## PRCC – Proline-rich protein PRCC in Homo sapiens (entries 1 to 272 of 545)

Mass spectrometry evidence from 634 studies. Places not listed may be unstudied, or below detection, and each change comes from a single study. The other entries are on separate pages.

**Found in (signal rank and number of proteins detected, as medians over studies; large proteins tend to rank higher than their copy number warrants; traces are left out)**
Burkitt lymphoma tumor; no. 260 of 4900 (1 study)
mammary xenograft tumor (Homo sapiens with Mus musculus); no. 750 of 8100 (1 study)
SK-OV-3 cells; no. 370 of 1300 (2 studies, 170 to 570)
chorionic villus; no. 310 of 680 (1 study)
hESC-derived organoids; no. 1100 of 7200 (1 study)
T-ALL cells; no. 1100 of 7500 (1 study)
Panc 10.05 cells; no. 1000 of 5500 (1 study)
NCI-H929 cells; no. 1400 of 8500 (1 study)
DAOY cells; no. 1400 of 7000 (1 study)
osteosarcoma cells; no. 1500 of 7100 (1 study)
HEK293T cells (Homo sapiens with Human immunodeficiency virus 1); no. 520 of 800 (1 study)
BLM cells; no. 1600 of 7700 (1 study)
low-grade serous ovarian carcinoma cell lines; no. 1400 of 5500 (1 study)
SEM cells; no. 1800 of 8100 (1 study)
pancreatic cancer cell lines; no. 1200 of 3500 (1 study)
neurons; no. 1500 of 5800 (1 study)
NB1 cells; no. 2000 of 8300 (2 studies, 1700 to 2200)
HEK293T cells (Homo sapiens with Severe acute respiratory syndrome coronavirus 2); no. 1600 of 5200 (1 study)
double-positive cells; no. 1700 of 5800 (1 study)
JJN-3 cells; no. 2100 of 8400 (1 study)
KM12L4a cells; no. 1700 of 5600 (1 study)
NCI-H1975 cells; no. 2000 of 7900 (1 study)
OPM-2 cells; no. 2100 of 8100 (1 study)
telencephalic organoids; no. 1800 of 5900 (1 study)
SW1990 cells; no. 2000 of 7000 (1 study)
tumor; no. 1900 of 6200 (1 study)
AMO-1 cells; no. 1500 of 3900 (2 studies, 890 to 2100)
B-ALL cells; no. 1000 of 1800 (1 study)
GSC456 glioblastoma stem cells; no. 2100 of 7000 (1 study)
Merkel cell carcinoma xenograft tumor (Homo sapiens with Mus musculus); no. 2600 of 11000 (1 study)
HPAC cells; no. 2000 of 6100 (1 study)
synovial fibroblasts; no. 1200 of 2200 (1 study)
giant cell tumor of bone cells; no. 2200 of 7000 (1 study)
mammary epithelial and breast cancer cell lines; no. 1700 of 4300 (1 study)
glioblastoma cells; no. 2200 of 7200 (3 studies, 2200 to 4500)
SK-MEL-147 cells; no. 2400 of 8000 (1 study)
1321N1 cells; no. 2700 of 11000 (1 study)
stem cell-derived islets; no. 1800 of 4700 (1 study)
spleen; no. 1500 of 3200 (1 study)
SK-N-BE(2) cells; no. 2200 of 6600 (2 studies, 2100 to 2300)
SK-N-BE(2)-C cells; no. 1900 of 4700 (1 study)
GP2d cells; no. 2200 of 6700 (1 study)
BeWo b30 cells; no. 1700 of 4000 (1 study)
HMy2.C1R cells; no. 2400 of 7700 (1 study)
kidney organoids; no. 1600 of 3500 (1 study)
Flp-In 293 cells; no. 2500 of 7700 (1 study)
cancer cell lines; no. 2300 of 6900 (2 studies, 2200 to 2500)
Huh7 cells (Homo sapiens with MERS coronavirus); no. 2300 of 6900 (1 study)
KCNR cells; no. 2600 of 8700 (1 study)
HCCLM3 cells; no. 2200 of 5800 (1 study)
H1792 cells; no. 1500 of 2900 (1 study)
A2780 cells; no. 2200 of 6100 (4 studies, 290 to 2800)
bone marrow mesenchymal stem cells; no. 2400 of 7100 (1 study)
skin tumor; no. 2300 of 6500 (1 study)
T-REx-293 cells; no. 2400 of 7100 (2 studies)
neural progenitor cells; no. 2400 of 7300 (3 studies, 1500 to 3700)
SCC13 cells; no. 1900 of 4400 (1 study)
HEK293T cells; no. 2100 of 5600 (40 studies, middle half 1600 to 2500)
HD-MB03 cells; no. 1900 of 4300 (2 studies, 1100 to 2700)
diffuse intrinsic pontine glioma cells; no. 1500 of 2600 (1 study)
embryonic stem cells; no. 2400 of 7100 (6 studies, 1600 to 5100)
SNU-387 cells; no. 2300 of 6300 (2 studies, 160 to 4500)
A549-ACE2 cells (Homo sapiens with Severe acute respiratory syndrome coronavirus 2); no. 2200 of 5700 (3 studies, 2100 to 3100)
LNCaP AI cells; no. 2400 of 6700 (1 study)
KYSE-270 cells; no. 2700 of 8300 (1 study)
Mast97 cells; no. 2800 of 8700 (1 study)
T2 cells; no. 2000 of 4700 (1 study)
AC16 cells (Homo sapiens with Severe acute respiratory syndrome coronavirus 2); no. 2000 of 4400 (1 study)
TIG-3 cells; no. 2400 of 6700 (1 study)
A549-ACE2 cells; no. 2300 of 5700 (3 studies, 2200 to 3500)
DLD-1 cells; no. 2400 of 6200 (4 studies, 1700 to 3800)
22Rv1 cells; no. 2100 of 5100 (8 studies, middle half 1800 to 3000)
hematopoietic stem cells; no. 1800 of 3500 (1 study)
MAST109 cells; no. 2800 of 8700 (1 study)
CD34+ hematopoietic stem/progenitor cells; no. 2500 of 7000 (1 study)
NLF cells; no. 1800 of 3600 (1 study)
SK-N-SH cells (Homo sapiens with West Nile virus); no. 1700 of 3200 (1 study)
SH-SY5Y cells; no. 2600 of 7500 (13 studies, middle half 2100 to 2800)
gastric cancer cell lines; no. 2600 of 7500 (1 study)
K029A cells; no. 2500 of 6600 (1 study)
RERF-LC-KJ cells; no. 1700 of 3300 (1 study)
THP-1 cells; no. 2300 of 5500 (14 studies, middle half 1900 to 2600)
A375 cells; no. 2400 of 6200 (10 studies, middle half 1900 to 3400)
neuroblastoma cells; no. 1900 of 3800 (1 study)
SUM159PT cells; no. 2500 of 6400 (3 studies, 2500 to 3500)
MCF7 and T47D cells; no. 2700 of 7400 (1 study)
PLB-985 cells; no. 2400 of 5900 (1 study)
UT-7 cells; no. 2400 of 5900 (1 study)
SK-N-BE(2) cells (Homo sapiens with Human alphaherpesvirus 3); no. 2300 of 5600 (1 study)
TT cells; no. 2800 of 8100 (1 study)
SK-N-SH cells (Homo sapiens with Japanese encephalitis virus); no. 1800 of 3200 (1 study)
SK-N-SH cells; no. 1800 of 3300 (1 study)
lentoid bodies; no. 3000 of 8700 (1 study)
SK-MEL-2 cells; no. 2800 of 8000 (1 study)
LP-1 cells; no. 2900 of 8100 (1 study)
vertebra bone marrow; no. 2300 of 5400 (1 study)
T47D cells; no. 2300 of 5300 (4 studies, 1900 to 3400)
LPS141 cells; no. 2900 of 8200 (1 study)
peripheral blood leukocytes; no. 2000 of 4100 (1 study)
OCI-Ly1 cells; no. 2900 of 7900 (1 study)
cultured breast cell line; no. 2700 of 6900 (1 study)
Hs 578T cells; no. 2400 of 5500 (1 study)
JeKo-1 cells; no. 2400 of 5500 (1 study)
Flp-In T-REx 293 cells; no. 3000 of 8300 (1 study)
imBMEP-A cells; no. 1900 of 3500 (1 study)
fibroblasts (Homo sapiens with Human betaherpesvirus 5); no. 2700 of 6900 (1 study)
HEK293 Flp-In cells; no. 3000 of 8400 (1 study)
BT-549 cells; no. 2700 of 7000 (3 studies, 2700 to 4800)
NT2 cells; no. 2600 of 6100 (2 studies, 750 to 4400)
OCI-AML5 cells; no. 2500 of 5900 (1 study)
MOLT-4 cells; no. 2500 of 5600 (2 studies, 2200 to 2700)
SiHa cells (Homo sapiens with Human papillomavirus type 16); no. 2100 of 3900 (1 study)
induced pluripotent stem cells; no. 2900 of 7700 (14 studies, middle half 2200 to 4100)
MD55A3 cells; no. 2900 of 7700 (1 study)
U2OS cells; no. 2700 of 6700 (11 studies, middle half 2400 to 3300)
urothelial cells (Homo sapiens with BK polyomavirus); no. 2900 of 7500 (1 study)
293T cells; no. 2900 of 7600 (1 study)
ABC-1 cells; no. 2000 of 3300 (1 study)
MCF-7 cells; no. 2800 of 6600 (17 studies, middle half 2200 to 3200)
COR-L24 cells; no. 3100 of 8500 (1 study)
MM.1S cells; no. 2500 of 5600 (8 studies, middle half 2300 to 2800)
MM6 cells; no. 2600 of 5900 (1 study)
KM12 cells; no. 2500 of 5500 (2 studies, 2400 to 2700)
SW480 cells; no. 3000 of 7900 (3 studies, 2500 to 3400)
PC-3 cells; no. 2900 of 7200 (6 studies, 1600 to 5900)
Ramos cells; no. 2800 of 6600 (3 studies, 2200 to 3600)
A431 cells; no. 3000 of 8000 (2 studies, 2800 to 3300)
PL-21 cells; no. 2600 of 5700 (1 study)
293T cells (Homo sapiens with Severe acute respiratory syndrome coronavirus 2); no. 3000 of 7600 (1 study)
A-498 cells; no. 2900 of 7400 (1 study)
SU.86.86 cells; no. 3000 of 7900 (1 study)
MFM223 and MDA-MB-231 cells; no. 2900 of 6900 (1 study)
SK-N-SH cells (Homo sapiens with Severe acute respiratory syndrome coronavirus 2); no. 2300 of 4600 (1 study)
H441 cells; no. 2500 of 5400 (2 studies, 1900 to 3200)
AsPC-1 cells; no. 2500 of 5300 (2 studies, 2400 to 2600)
HaCaT cells; no. 2900 of 7100 (4 studies, 2600 to 4000)
prostate cancer cells; no. 2700 of 5800 (2 studies, 910 to 4400)
D283 Med cells; no. 3400 of 9600 (1 study)
fibroblasts (Homo sapiens with Murine respirovirus); no. 3000 of 7300 (1 study)
LM3 cells; no. 2500 of 5300 (1 study)
AML cells; no. 2500 of 5200 (2 studies, 2500 to 2600)
lung; no. 3500 of 9800 (2 studies, 3000 to 3900)
glioma stem cells; no. 3000 of 7000 (3 studies, 1900 to 3900)
SW620 cells; no. 2900 of 6500 (3 studies, 2300 to 3100)
PANC-1 cells; no. 3000 of 7200 (4 studies, 2400 to 3500)
HEK293 cells; no. 2900 of 6800 (37 studies, middle half 2200 to 3500)
HL-60 cells; no. 2600 of 5500 (4 studies, 2400 to 3900)
MNT-1 cells; no. 2700 of 5800 (2 studies, 2100 to 3200)
osteoblasts; no. 3000 of 7100 (1 study)
brainstem organoids; no. 1900 of 3000 (1 study)
SW480 and SW620 cells; no. 2100 of 3700 (1 study)
monocytes; no. 2200 of 3900 (1 study)
A549 cells (Homo sapiens with Severe acute respiratory syndrome coronavirus 2); no. 2800 of 6000 (2 studies, 2400 to 3100)
urothelial cells; no. 3100 of 7500 (1 study)
HFFF-TERT fibroblasts (Homo sapiens with human cytomegalovirus); no. 2700 of 5800 (1 study)
Huh7 cells (Homo sapiens with Severe acute respiratory syndrome coronavirus 2); no. 2800 of 5900 (2 studies, 2400 to 3100)
HaCaT cells (Homo sapiens with Human alphaherpesvirus 1); no. 2700 of 5800 (1 study)
SKM-1 cells; no. 2800 of 6000 (1 study)
MIA PaCa-2 cells; no. 2900 of 6500 (6 studies, 1900 to 4700)
iPSC-derived cardiomyocytes; no. 2900 of 6400 (4 studies, 1100 to 4100)
Kasumi-1 cells; no. 2600 of 5200 (2 studies, 2100 to 3200)
HFFF-TERT fibroblasts (Homo sapiens with Human betaherpesvirus 5); no. 3100 of 7000 (2 studies, 2900 to 3200)
OCI cells; no. 2000 of 2900 (1 study)
Mono-Mac-6 cells; no. 2800 of 6000 (1 study)
HAP1 cells; no. 3100 of 7100 (11 studies, middle half 2300 to 4000)
K562 cells; no. 3000 of 6500 (18 studies, middle half 2300 to 4200)
HCT116 cells; no. 3000 of 6700 (19 studies, middle half 2400 to 3500)
cultured cancer cells; no. 3400 of 8300 (1 study)
KMS-34 cells; no. 2500 of 4700 (1 study)
SW48 cells; no. 2200 of 3400 (1 study)
retinal pigment epithelium; no. 3200 of 7100 (1 study)
ovarian clear cell carcinoma cells; no. 2900 of 6100 (1 study)
pelvis bone marrow; no. 2800 of 5500 (1 study)
embryoid bodies; no. 3200 of 7200 (1 study)
naive pluripotent stem cells; no. 2500 of 4300 (1 study)
trophoblast stem cells; no. 2500 of 4400 (1 study)
lymphoma cell lines; no. 3600 of 9100 (1 study)
naive T cells; no. 2800 of 5400 (1 study)
PeTa cells; no. 2300 of 3700 (1 study)
SIG-M5 cells; no. 2900 of 5800 (1 study)
memory T cells; no. 2800 of 5500 (1 study)
A549 cells; no. 3300 of 7200 (17 studies, middle half 2900 to 3700)
hTERT RPE-1 cells; no. 3400 of 7800 (2 studies, 3300 to 3400)
KG-1a cells; no. 3000 of 6000 (1 study)
NCI-H2030 cells; no. 2900 of 5600 (2 studies, 2800 to 3000)
renal proximal tubular epithelial cells (Homo sapiens with BK polyomavirus); no. 3400 of 7500 (1 study)
H9 embryonic stem cells; no. 2600 of 4600 (1 study)
U937 cells; no. 2800 of 5400 (6 studies, 2000 to 4000)
Hep3B2.1-7 cells; no. 3100 of 6600 (1 study)
MEL202 R625G-DEG cells; no. 3500 of 7900 (1 study)
H1299 cells; no. 3300 of 7300 (3 studies, 2700 to 3900)
Huh7 cells; no. 3400 of 7500 (8 studies, middle half 3100 to 3800)
EBC-1 cells; no. 2800 of 5000 (2 studies, 1600 to 3900)
EOL-1 cells; no. 3000 of 5900 (1 study)
KG-1 cells; no. 3000 of 6000 (1 study)
A375R cells; no. 2900 of 5600 (1 study)
MDA-MB-231 cells; no. 3100 of 6400 (13 studies, middle half 2600 to 3800)
RD cells; no. 3400 of 7700 (2 studies, 3100 to 3800)
MDA-MB-468 cells; no. 3700 of 8800 (2 studies, 2900 to 4400)
OCI-AML3 cells; no. 2600 of 4300 (3 studies, 2300 to 2800)
renal proximal tubular epithelial cells; no. 3400 of 7500 (1 study)
ARPE-19 cells; no. 3600 of 8300 (1 study)
HFFF-TERT fibroblasts; no. 3300 of 6900 (2 studies, 3100 to 3400)
PSN1 cells; no. 3700 of 8900 (1 study)
SeAx cells; no. 2300 of 3500 (1 study)
leukemic stem/progenitor cells; no. 3500 of 7800 (1 study)
pancreatic tumor; no. 3600 of 8200 (2 studies, 3200 to 4000)
QBI-293 cells; no. 3300 of 7000 (1 study)
dental pulp stem cells; no. 2600 of 4400 (1 study)
differentiated neural progenitor cells; no. 3100 of 5900 (1 study)
NB4 cells; no. 3100 of 6000 (1 study)
fibroblasts; no. 3400 of 7300 (3 studies, 3000 to 5000)
SK-MEL-28 cells; no. 4200 of 11000 (1 study)
peripheral blood leukemia cells; no. 3000 of 5800 (1 study)
Ishikawa cells; no. 3300 of 6800 (1 study)
BT-20 cells; no. 3600 of 8100 (1 study)
iPSC-derived astrocytes (Homo sapiens with JC polyomavirus); no. 3500 of 7600 (1 study)
mobilized peripheral blood CD34+ cells; no. 3700 of 8300 (1 study)
OKF6/TERT1 cells; no. 2600 of 4100 (1 study)
U-87 MG cells; no. 3600 of 7900 (2 studies, 2900 to 4300)
breast tumor; no. 3300 of 6700 (1 study)
HEL92.1.7 cells; no. 3100 of 5800 (1 study)
HFFF-TERT fibroblasts (Homo sapiens with Vaccinia virus); no. 3400 of 6900 (2 studies, 3200 to 3600)
LM2 cells; no. 3500 of 7400 (1 study)
mesenchymal stem cells; no. 3500 of 7200 (2 studies, 3000 to 4000)
DU145 cells; no. 3200 of 6200 (2 studies, 3000 to 3500)
C-28/I2 cells; no. 2500 of 3800 (1 study)
MCF10A cells; no. 3500 of 7200 (5 studies, 1500 to 4700)
articular chondrocytes; no. 3500 of 7200 (1 study)
bone marrow plasma cells; no. 3200 of 5900 (1 study)
cancer-associated fibroblasts; no. 3300 of 6400 (1 study)
breast; no. 3200 of 5900 (1 study)
Huh7 xenograft tumor (Homo sapiens with Mus musculus); no. 2700 of 4400 (1 study)
pluripotent stem cells; no. 3100 of 5600 (1 study)
testis; no. 3100 of 5700 (1 study)
OCI-AML2 cells; no. 3200 of 6100 (1 study)
stem cell-derived cerebral organoids; no. 3100 of 5600 (1 study)
peripheral blood mononuclear cells; no. 3300 of 6100 (4 studies, 1500 to 3500)
A549 cells (Homo sapiens with Influenza A virus); no. 3900 of 8600 (3 studies, 2800 to 5000)
A549-hACE2 cells; no. 3400 of 6700 (1 study)
Jurkat cells; no. 3600 of 7500 (9 studies, middle half 2500 to 4000)
fibroblasts (Homo sapiens with human cytomegalovirus); no. 3400 of 6600 (1 study)
ME-1 cells; no. 3200 of 5800 (1 study)
MRC-5 cells (Homo sapiens with Simian adenovirus Y25 with Severe acute respiratory syndrome coronavirus 2); no. 3200 of 5900 (1 study)
THP-1 macrophages; no. 3100 of 5500 (4 studies, 1100 to 3600)
RC-K8 cells; no. 3700 of 7800 (1 study)
HK-2 cells; no. 2900 of 4600 (2 studies, 2700 to 3100)
AGS cells; no. 3100 of 5300 (3 studies, 1900 to 3500)
chronic lymphocytic leukemia cells; no. 2700 of 4000 (2 studies, 2500 to 2900)
MelJuSo cells; no. 3500 of 6700 (1 study)
pancreatic cancer cells; no. 3600 of 7000 (2 studies, 2800 to 4300)
WaGa cells (Homo sapiens with Merkel cell polyomavirus); no. 2800 of 4200 (1 study)
BT-474 cells; no. 3700 of 7300 (2 studies, 2700 to 4600)
cardiac organoids; no. 3500 of 6600 (1 study)
RS4;11 cells; no. 3300 of 5800 (1 study)
U1 cells (Homo sapiens with Human immunodeficiency virus 1); no. 3400 of 6400 (1 study)
iPSC-derived astrocytes; no. 3300 of 6100 (2 studies, 3200 to 3500)
HK-2 cells (Homo sapiens with Severe acute respiratory syndrome coronavirus 2); no. 2800 of 4300 (1 study)
NCI-H292 cells; no. 3300 of 6000 (1 study)
A549-hACE2 cells (Homo sapiens with Severe acute respiratory syndrome coronavirus 2); no. 3500 of 6700 (1 study)
VCaP cells; no. 3600 of 7100 (1 study)
NT2-D1 cells; no. 3000 of 4800 (1 study)
RPMI-8226 cells; no. 3400 of 6200 (2 studies, 2500 to 4300)
GAMG cells; no. 3700 of 7400 (1 study)
cerebral organoids; no. 3600 of 6800 (5 studies, 2300 to 5200)
A549-ACE2 cells (Homo sapiens with Severe acute respiratory syndrome-related coronavirus); no. 3300 of 5700 (1 study)
SNU-C5 cells; no. 3900 of 8000 (1 study)
colon cancer cells; no. 3400 of 6100 (1 study)
CD4+ T cells; no. 3800 of 7700 (2 studies, 3800 to 3900)
OV81.2 cells; no. 3700 of 7200 (1 study)
trophectoderm-like cells; no. 4100 of 8600 (1 study)
N/TERT-1 keratinocytes; no. 3600 of 6900 (1 study)